## BCORL1, BCL-6 corepressor-like protein 1 in Homo sapiens

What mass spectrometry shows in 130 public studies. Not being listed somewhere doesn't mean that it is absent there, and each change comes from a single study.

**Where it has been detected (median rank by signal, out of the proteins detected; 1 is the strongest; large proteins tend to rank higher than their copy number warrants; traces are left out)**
• KBM-7 cells | #1100 of 7500 (1 study)
• OVCAR-8 cells | #1800 of 6000 (1 study)
• SW620 cells | #2800 of 6800 (1 study)
• Flp-In T-REx 293 cells | #3100 of 8300 (1 study)
• HFFF-TERT fibroblasts (Homo sapiens with Human betaherpesvirus 5) | #3100 of 7800 (1 study)
• D283 Med cells | #3600 of 9600 (1 study)
• iPSC-derived neuronal cells | #3600 of 7600 (1 study)
• HAP1 cells | #3600 of 7100 (8 studies, middle half 3200 to 3800)
• MIA PaCa-2 cells | #3600 of 7000 (1 study)
• 22Rv1 cells | #3900 of 7300 (1 study)
• SW480 cells | #4200 of 8000 (2 studies, 2700 to 5700)
• KM12SM cells | #3800 of 6700 (1 study)
• KYSE-270 cells | #4300 of 8300 (1 study)
• K562 cells | #4200 of 7700 (5 studies, 3400 to 4900)
• SH-SY5Y cells | #4600 of 9000 (4 studies, 1600 to 6000)
• HEK293 cells | #4200 of 7500 (11 studies, middle half 3600 to 4600)
• U937 cells | #4300 of 7300 (1 study)
• HEK293T cells | #4300 of 7300 (11 studies, middle half 4100 to 5000)
• T-REx-293 cells | #4800 of 8900 (1 study)
• LS180 cells | #5300 of 11000 (1 study)
• KCNR cells | #4900 of 8700 (1 study)
• A549 cells | #4500 of 7200 (3 studies, 4300 to 5400)
• T-ALL cells | #4500 of 7500 (1 study)
• embryoid bodies | #5000 of 8900 (1 study)
• BT-20 cells | #4800 of 8100 (1 study)
• MAST109 cells | #5100 of 8700 (1 study)
• LP-1 cells | #5000 of 8100 (1 study)
• OCI-Ly1 cells | #4900 of 7900 (1 study)
• KM12C cells | #4600 of 6800 (1 study)
• Huh7 cells (Homo sapiens with SARS coronavirus) | #4500 of 6500 (1 study)
• CD4+ T cells | #4900 of 7700 (1 study)
• MCF7 cells | #5200 of 8400 (2 studies, 5000 to 5400)
• MDA-MB-468 cells | #5900 of 11000 (1 study)
• Huh7 cells | #5800 of 10000 (2 studies, 5200 to 6500)
• NCI-H929 cells | #5400 of 8500 (1 study)
• iPSC-derived astrocytes (Homo sapiens with JC polyomavirus) | #5100 of 7600 (1 study)
• Mast97 cells | #5500 of 8700 (1 study)
• JJN-3 cells | #5500 of 8400 (1 study)
• renal proximal tubular epithelial cells (Homo sapiens with BK polyomavirus) | #5200 of 7500 (1 study)
• renal proximal tubular epithelial cells | #5200 of 7500 (1 study)
• LPS141 cells | #5400 of 8200 (1 study)
• foreskin fibroblasts | #5700 of 8800 (1 study)
• A549 cells (Homo sapiens with Influenza A virus) | #5600 of 8600 (1 study)
• PANC-1 cells | #5500 of 8200 (2 studies, 5500 to 5600)
• embryonic stem cells | #5800 of 8900 (1 study)
• 1321N1 cells | #6600 of 11000 (1 study)
• HCT116 cells | #6800 of 11000 (1 study)
• iPSC-derived cardiomyocytes | #6800 of 11000 (1 study)
• colorectal tumor | #6500 of 10000 (1 study)

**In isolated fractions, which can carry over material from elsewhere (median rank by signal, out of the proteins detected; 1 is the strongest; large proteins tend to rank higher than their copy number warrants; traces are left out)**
• HEK293 cells, chromatin | #1200 of 4500 (1 study)

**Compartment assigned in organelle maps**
• nucleus | NCI-H2009 cells, HEK293 cells, iNeurons
• nucleus, including nucleolus | HCC827 cells, U251 cells

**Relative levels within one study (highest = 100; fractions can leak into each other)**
• autonomic ganglia cancer cell lines 100, bone cancer cell lines 75, pancreas cancer cell lines 67, liver cancer cell lines 67, down to thyroid cancer cells 24
• LCC2 cells 100, BT-549 cells 88, HCC1954 cells 60, HCC1187 cells 56, down to HCC70 cells 27
• HCC1143 cells 100, SUM149PT cells 100, MDA-MB-157 cells 80, BT-20 cells 74, down to CAL-51 cells 41
• HCC1599 cells 100, BT-549 cells 69, MDA-MB-453 cells 61, MDA-MB-468 cells 61, down to SUM185PE cells 46
• RPMI-8402 cells 100, COG-LL-402h cells 99, HAL-01 cells 98, Kasumi-2 cells 97, down to MOLT-16 cells 19
• COG-LL-402h cells 100, Kasumi-2 cells 88, P30-OHKUBO cells 77, COG-LL-355h cells 76, down to Jurkat cells 14
• KYSE-270 cells 100, TT cells 5
• HEK293T cells 100, U2OS cells 45, RPE1 cells 27, HCT116 cells 27
• fractions of neural stem cells: nucleus 100, whole 20, cytosol 17
• K562 cells 100, MOLM-16 cells 48, NOMO-1 cells 32

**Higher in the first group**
• primary B cells isolated from human peripheral blood and cultured; EBV infection (2 days) vs uninfected: 1.7x (n=3)
• primary B cells isolated from human peripheral blood and cultured; EBV infection (4 days) vs uninfected: 2.1x (n=3)
• embryoid bodies differentiated from human H9 embryonic stem cells vs human H9 embryonic stem cells; embryoid body differentiation vs undifferentiated stem cells: 1.5x (n=3)
• embryoid bodies differentiated from human HS980 embryonic stem cells vs human HS980 embryonic stem cells; embryoid body differentiation vs undifferentiated stem cells: 1.5x (n=3)
• patient-derived GNS166 glioma stem cells cultured as adherent neural stem cell cultures; 5 µM FRB44 vs untreated: 3.2x (n=4)
• patient-derived GNS166 glioma stem cells cultured as adherent neural stem cell cultures; 5 µM FRB56 vs untreated: 3.5x (n=4)
• crude chromatin fraction of human HEK293 cells; heat shock vs control: 2.1x (n=3)
• crude chromatin fraction of human HEK293 cells; heat shock followed by recovery vs control: 1.7x (n=3)
• human HEK293T cells; MG132 vs DMSO in complete medium: 1.8x (n=4)
• human IMR90 lung fibroblasts; 8 uM Bortezomib (4 h) vs untreated, proliferative cells: 1.5x (n=4)
• human KOLF2.1J iPSCs differentiated into neurons in culture; day 3 of neuronal differentiation vs undifferentiated iPSCs: 3.6x (n=5)
• human KOLF2.1J iPSCs differentiated into neurons in culture; day 7 of neuronal differentiation vs undifferentiated iPSCs: 3.3x (n=5)
• human KOLF2.1J iPSCs differentiated into neurons in culture; day 10 of neuronal differentiation vs undifferentiated iPSCs: 2.1x (n=5)
• human KOLF2.1J iPSCs differentiated into neurons in culture; day 14 of neuronal differentiation vs undifferentiated iPSCs: 1.9x (n=5)
• human KOLF2.1J iPSCs differentiated into neurons in culture; day 21 of neuronal differentiation vs undifferentiated iPSCs: 2.1x (n=5)
• human Ff-I01 iPSCs differentiated into hepatocyte-like cells in 2D culture; day 4 of differentiation vs day 0 iPSCs: 3.3x (n=2)
• human Ff-I01 iPSCs differentiated into hepatocyte-like cells in 2D culture; day 7 of differentiation vs day 0 iPSCs: 3.7x (n=3)
• human Ff-I01 iPSCs differentiated into hepatocyte-like cells in 2D culture; day 9 of differentiation vs day 0 iPSCs: 3x (n=3)
• human Ff-I01 iPSCs differentiated into hepatocyte-like cells in 2D culture; day 11 of differentiation vs day 0 iPSCs: 3.7x (n=3); this study has 3 more such comparisons
• human MCF7 breast cancer cells; long-term estrogen-deprived (LTED) vs parental, both serum-starved and unstimulated: 1.7x (n=3)
• human MCF7 breast cancer cells; tamoxifen-resistant (TAMR) vs parental, both serum-starved and unstimulated: 1.7x (n=3)
• human SH-SY5Y neuroblastoma cells; retinoic acid in 10% FBS for 6 days vs undifferentiated: quantified only in high RA d6 (n=3)
• human SH-SY5Y neuroblastoma cells; retinoic acid then retinoic acid plus TPA in 10% FBS for 6 days vs undifferentiated: quantified only in high RA/TPA d6 (n=3)
• human naive pluripotent stem cells differentiated in 2D culture toward trophectoderm; 2% DMSO vs N2B27 medium without DMSO: 1.8x

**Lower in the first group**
• human 22Rv1 prostate cancer cells; PeS-9 (4 µM, 48 h) vs DMSO vehicle: 2.4x (n=3)
• human Calu-3 cells; SARS-CoV-2 infection (24 h) vs mock: 1.6x (n=3)
• cultured human cells (FamC set); Torin vs DMSO: 1.3x (n=4)
• human HEK293 cells; BI03058451 (1 µM, 24 h) vs DMSO: 1.3x (n=3)
• human HEK293 cells; cycloheximide (100 µg/ml, 24 h) vs DMSO: 1.4x (n=3)
• human HEK293 cells; CC-885 (1 µM, 24 h) vs DMSO: 1.3x (n=3)
• human HEK293T cells; miR-34a vs negative control siRNA: 1.4x (n=5)
• human HMC3 microglial cells; narciclasine (24 h) vs DMSO: 1.5x (n=3)
• NP-40-soluble fraction of human IMR90 lung fibroblasts; replicative senescent vs proliferative: 2x (n=4)
• human MDA-MB-231 breast cancer cells; palbociclib (7 days) vs DMSO, in serum-containing medium: 1.6x (n=2)
• human MDA-MB-231 breast cancer cells; palbociclib (7 days) vs DMSO, serum-free medium for the last 24 h: 1.7x (n=3)
• human pancreatic ductal adenocarcinoma cells; JWJ-01-306 (5 days) vs DMSO: 1.7x (n=3)
• human SH-SY5Y neuroblastoma cells; differentiation for 10 days vs undifferentiated, wild type: 1.7x (n=3)
• chromatin fraction of human U2OS cells; H2O2 (60 min) vs untreated: 1.8x (n=4)

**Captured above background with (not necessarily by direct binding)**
• streptavidin pull-downs of biotinylated proteins from human A549 cells expressing BRD9-TurboID vs streptavidin pull-downs of biotinylated proteins from human A549 cells expressing mCherry-TurboID; BRD9-TurboID vs mCherry-TurboID control: quantified only in BRD9 untreated (n=3)
• anti-RING1B pull-downs from human fibroblasts vs anti-IgG pull-downs from human fibroblasts; RING1B pull-down vs IgG control, cycling cells: quantified only in Cycling RING1B (n=3)
• anti-RING1B pull-downs from human fibroblasts vs anti-IgG pull-downs from human fibroblasts; RING1B pull-down vs IgG control, quiescent cells: quantified only in Quiescent RING1B (n=3)
• streptavidin BioID pull-downs from human HEK293 T-REx Flp-In cells; METTL3-BirA* (C-terminal) pull-down vs BirA* alone: 2.2x (n=4)
• chromatin immunoprecipitates from doxycycline-induced human H9-TCF7L1 embryonic stem cells; anti-FLAG (FLAG-TCF7L1) pull-down vs IgG control: quantified only in FLAG-TCF7L1 (n=3)
• streptavidin pull-downs of biotinylated proteins from human HAP1 cells; TurboID-PARP7 pull-down vs parental cells without TurboID: quantified only in TurboID-PARP7 (n=3)
• GlcNAz click-chemistry pull-downs from human HEK293T cells; GlcNAz labeling vs no GlcNAz: 7.6x (n=3)
• streptavidin pull-downs from human HEK293T cells transiently expressing BirA* fusion proteins; BirA*-LSD1 pull-down vs BirA*-NLS: 2.6x (n=3)
• streptavidin pull-downs from human HEK293T cells transiently expressing BirA* fusion proteins; BirA*-CoREST1 pull-down vs BirA*-NLS: 3.3x (n=3)
• streptavidin pull-downs from human HEK293T cells transiently expressing BirA* fusion proteins; BirA*-PHF21A pull-down vs BirA*-NLS: 5.6x (n=3)
• streptavidin pull-downs of biotinylated proteins from human HEK293T cells; C-terminal BirA-PAX3-FOXO1 proximity labelling vs BirA alone: quantified only in C-BirA PAX3-FOXO1 (n=4)
• anti-GFP pull-downs from human HEK293T cells transiently expressing GFP-fusion proteins; GFP-TRIB3 pull-down vs GFP alone: 15x (n=3)
• anti-GFP pull-downs from human HEK293T cells transiently expressing GFP-fusion proteins; GFP-TRIB3 N-terminal deletion pull-down vs GFP alone: 14x (n=3)
• anti-GFP pull-downs from human HEK293T cells transiently expressing GFP-fusion proteins; GFP-TRIB3 C-terminal deletion pull-down vs GFP alone: 25x (n=3)
• streptavidin pull-downs of biotinylated proteins from human HEK293T cells expressing BioID-Myc constructs; BioID-Myc-EYA4 pull-down vs BioID-Myc alone: 3x (n=4)
• streptavidin pull-downs from human 293T cells expressing TurboID; TurboID-FOXN4 pull-down vs TurboID alone: quantified only in FOXN4 bait (n=3)
• BioID streptavidin pull-downs from human HEK293T cells; TRMT112-BirA* pull-down vs eGFP-BirA*: quantified only in TRMT112 WT (n=5)
• streptavidin pull-downs of biotinylated proteins from human HEK293T cells expressing miniTurbo fusions; ZNF746 miniTurbo pull-down (DMSO) vs NLS-miniTurbo control: 18x (n=3)
• anti-FLAG pull-downs from human HEK293T cells; Flag-YTHDC1 pull-down vs empty vector pull-down: 4.3x (n=3)
• anti-GFP pull-downs from human HEK293T cells transfected with GFP constructs; BBS6-GFP pull-down vs GFP alone: quantified only in BBS6 bait (n=4)
• anti-GFP pull-downs from human K562 cells; GFP-USP7 pull-down vs GFP alone: quantified only in GFP-USP7 (n=3)
• neutravidin pull-downs of biotinylated proteins from human NB4 cells expressing BirA ligase; C/EBPα p42-BirA vs BirA alone: 3.8x (n=8)
• neutravidin pull-downs of biotinylated proteins from human NB4 cells expressing BirA ligase; C/EBPα p30-BirA vs BirA alone: 3.9x (n=4)
• human NCI-H69 small cell lung cancer cells; EZH2 ProtA-TurboID vs IgG control, after DMSO: 2.2x (n=3)
• streptavidin pull-downs of biotinylated proteins from human RKO cells expressing TurboID-TRIM52 vs streptavidin pull-downs of biotinylated proteins from human RKO cells expressing TurboID-EGFP; TurboID-TRIM52 pull-down vs TurboID-EGFP pull-down, both with epoxomicin: 21x (n=3)
• anti-FLAG pull-downs from human SW620 colon cancer cells; Flag-Tet2CD pull-down vs empty vector pull-down: quantified only in SW620 Tet2CD (n=3, technical repeats)
• streptavidin pull-downs from human U2OS cells expressing myc-BirA* constructs; myc-BirA*-TLE1 proximity labelling vs myc-BirA* alone: quantified only in TLE1 bait (n=2)
• streptavidin pull-downs from human U2OS cells expressing myc-BirA* constructs; myc-BirA*-TLE3 proximity labelling vs myc-BirA* alone: quantified only in TLE3 bait (n=2)
• immunoprecipitates from human U2OS cells; anti-SUMO2/3 IP vs control IgG IP, in SENP3 knockout cells: quantified only in KO SUMO2/3 IP (n=3)

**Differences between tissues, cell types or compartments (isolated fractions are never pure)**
• Homo sapiens HEK293F cells; nuclear fraction vs cytoplasmic fraction: quantified only in nucleus input (n=4)
• human neural stem cells; nucleus vs whole cell input: 4.8x higher (n=4)
• human neural stem cells; nucleus vs cytosol: 5.9x higher (n=4)

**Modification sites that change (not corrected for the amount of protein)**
• K1125 acetylation (Q5H9F3): human HAP1 cells; HDAC3 knockout with catalytically inactive HDAC3 vs wild type: 1.4x higher (n=3)
• K1437 acetylation (Q5H9F3): human HAP1 cells; MS-275 (3 µM, 6 h) vs untreated: 2.5x higher (n=3)
• K1437 acetylation (Q5H9F3): human HAP1 cells; MS-275 (3 µM, 24 h) vs untreated: 11x higher (n=3)
• K1464 acetylation (Q5H9F3): human HAP1 cells; MS-275 (3 µM, 24 h) vs untreated: 1.3x higher (n=3)
• K768 acetylation (Q5H9F3): human HAP1 cells; MS-275 (3 µM, 24 h) vs untreated: 1.9x higher (n=3)
• K768 acetylation (Q5H9F3): human HAP1 cells; HDAC3 knockout with catalytically inactive HDAC3 vs wild type: 1.6x higher (n=3)
• K768 acetylation (Q5H9F3): human JJN3 multiple myeloma cells; KANSL2 knockout vs wild type: 1.6x lower (n=4)
• K83 acetylation (Q5H9F3): human HAP1 cells; HDAC3 knockout with catalytically inactive HDAC3 vs wild type: 1.3x higher (n=3)
• K975 acetylation (Q5H9F3): human HAP1 cells; HDAC3 knockout with catalytically inactive HDAC3 vs wild type: 1.3x higher (n=3)
• S1033 phosphorylation (Q5H9F3): human cardiac myocytes (HCM) in culture; 10% serum (10 min) vs untreated: 32x higher (n=4)
• S1033 phosphorylation (Q5H9F3): human DLD-1 cells; 10% serum (10 min) vs untreated: 3.6x higher (n=4)
• S1033 phosphorylation (Q5H9F3): human ML-1 cells; 10% serum (10 min) vs untreated: 3.5x higher (n=4)
• S1033 phosphorylation (Q5H9F3): human PANC-1 pancreatic carcinoma cells; vvDD-IL2 vaccinia virus infection vs mock: 1.6x higher (n=4)
• S1050 phosphorylation (A0A075B6Q3): human OVCAR5 ovarian cancer cells; cisplatin for 24 h vs untreated, V5-CT45 cells: quantified only in CT45 cisplatin 24h (n=4)
• S1076 phosphorylation (A0A075B6Q3): human RPE-1 retinal pigment epithelial cells; DYRK1A(WT)-SFB overexpression vs parental: 2.4x lower (n=4)
• S1076 phosphorylation (A0A075B6Q3): human RPE-1 retinal pigment epithelial cells; kinase-dead DYRK1A(K188R)-SFB vs wild-type DYRK1A-SFB overexpression: 2.3x higher (n=4)
• S116 phosphorylation (Q5H9F3): human MIA PaCa-2 cells; 10% serum (10 min) vs untreated: 39x higher (n=4)
• S117 phosphorylation (Q5H9F3): human MIA PaCa-2 cells; 10% serum (10 min) vs untreated: 4.4x lower (n=4)
• S1192 phosphorylation (Q5H9F3): human pluripotent stem cells differentiating into cerebral organoids; 1 day vs 0 min of differentiation: 2.2x higher (n=4)
• S1192 phosphorylation (Q5H9F3): human pluripotent stem cells differentiating into cerebral organoids; 4 days vs 0 min of differentiation: 4.7x higher (n=4)
• S1192 phosphorylation (Q5H9F3): human pluripotent stem cells differentiating into cerebral organoids; 8 days vs 0 min of differentiation: 2.4x higher (n=4)
• S1199 phosphorylation (Q5H9F3): human pluripotent stem cells differentiating into cerebral organoids; 4 days vs 0 min of differentiation: 2.4x higher (n=4)
• S1199 phosphorylation (Q5H9F3): human pluripotent stem cells differentiating into cerebral organoids; 8 days vs 0 min of differentiation: 1.7x higher (n=4)
• S1470 phosphorylation (Q5H9F3): human PANC-1 pancreatic carcinoma cells; vvDD-IL2 vaccinia virus infection vs mock: 1.6x higher (n=4)
• S1470 phosphorylation (Q5H9F3): human pancreatic ductal adenocarcinoma cells; copanlisib (24 h) vs vehicle control (24 h): 4.1x higher (n=3)
• S1470 phosphorylation (Q5H9F3): human pancreatic ductal adenocarcinoma cells; copanlisib plus subasumstat (24 h) vs vehicle control (24 h): 2.6x higher (n=3)
• S1476 phosphorylation (Q5H9F3): human NCI-H358 lung cancer cells; MRTX1257 (24 h) vs DMSO: 1.9x lower (n=4)
• S1476 phosphorylation (Q5H9F3): human MIA PaCa-2 pancreatic cancer cells; MRTX1257 (24 h) vs DMSO: 1.8x lower (n=4)
• S1476 phosphorylation (Q5H9F3): human PANC-1 pancreatic carcinoma cells; vvDD-IL2 vaccinia virus infection vs mock: 1.9x lower (n=4)
• S1476 phosphorylation (Q5H9F3): human pancreatic ductal adenocarcinoma cells; copanlisib (24 h) vs vehicle control (24 h): 2.2x lower (n=3)
• S1476 phosphorylation (Q5H9F3): human pancreatic ductal adenocarcinoma cells; copanlisib plus subasumstat (24 h) vs vehicle control (24 h): 2.3x lower (n=3)
• S1476 phosphorylation (Q5H9F3): human pluripotent stem cells differentiating into cerebral organoids; 1 day vs 0 min of differentiation: 1.9x higher (n=4)
• S1476 phosphorylation (Q5H9F3): human pluripotent stem cells differentiating into cerebral organoids; 4 days vs 0 min of differentiation: 2.9x higher (n=4)
• S1476 phosphorylation (Q5H9F3): human pluripotent stem cells differentiating into cerebral organoids; 8 days vs 0 min of differentiation: 1.5x higher (n=4)
• S1476 phosphorylation (Q5H9F3): human SW837 colorectal cancer cells; MRTX1257 (24 h) vs DMSO: 1.3x lower (n=4)
• S1753 phosphorylation (Q5H9F3): human pluripotent stem cells differentiating into cerebral organoids; 4 days vs 0 min of differentiation: 1.7x higher (n=4)
• S199 phosphorylation (A0A075B6Q3): human RPE-1 retinal pigment epithelial cells; DYRK1A(WT)-SFB overexpression vs parental: 2x lower (n=4)
• S199 phosphorylation (A0A075B6Q3): human RPE-1 retinal pigment epithelial cells; kinase-dead DYRK1A(K188R)-SFB vs wild-type DYRK1A-SFB overexpression: 2.6x higher (n=4)
• S496 phosphorylation (Q5H9F3): human cardiac myocytes (HCM) in culture; 10% serum (10 min) vs untreated: 3.4x higher (n=4)
• S496 phosphorylation (Q5H9F3): human ML-1 cells; 10% serum (10 min) vs untreated: 4.3x higher (n=4)
• S599 phosphorylation (Q5H9F3): human pancreatic ductal adenocarcinoma cells; copanlisib (24 h) vs vehicle control (24 h): 1.7x lower (n=3)
• S599 phosphorylation (Q5H9F3): human pancreatic ductal adenocarcinoma cells; copanlisib plus subasumstat (24 h) vs vehicle control (24 h): 1.7x lower (n=3)
• S599 phosphorylation (Q5H9F3): human pluripotent stem cells differentiating into cerebral organoids; 1 day vs 0 min of differentiation: 1.5x higher (n=4)
• S599 phosphorylation (Q5H9F3): human pluripotent stem cells differentiating into cerebral organoids; 4 days vs 0 min of differentiation: 2.1x higher (n=4)
• S599 phosphorylation (Q5H9F3): human pluripotent stem cells differentiating into cerebral organoids; 8 days vs 0 min of differentiation: 1.4x higher (n=4)
• S753 phosphorylation (A0A075B6Q3): human OVCAR5 ovarian cancer cells; cisplatin for 24 h vs untreated, V5-CT45 cells: 2.8x lower (n=4)
• T1452 phosphorylation (Q5H9F3): human PANC-1 pancreatic carcinoma cells; vvDD-IL2 vaccinia virus infection vs mock: 1.4x lower (n=4)
• T1461 phosphorylation (Q5H9F3): human PANC-1 pancreatic carcinoma cells; vvDD-IL2 vaccinia virus infection vs mock: 1.6x lower (n=4)
• T1461 phosphorylation (Q5H9F3): human pancreatic ductal adenocarcinoma cells; copanlisib (24 h) vs vehicle control (24 h): 2.3x lower (n=3)
• T1461 phosphorylation (Q5H9F3): human pancreatic ductal adenocarcinoma cells; copanlisib plus subasumstat (24 h) vs vehicle control (24 h): 1.9x lower (n=3)
• T597 phosphorylation (Q5H9F3): human cardiac myocytes (HCM) in culture; 10% serum (10 min) vs untreated: 4.5x higher (n=4)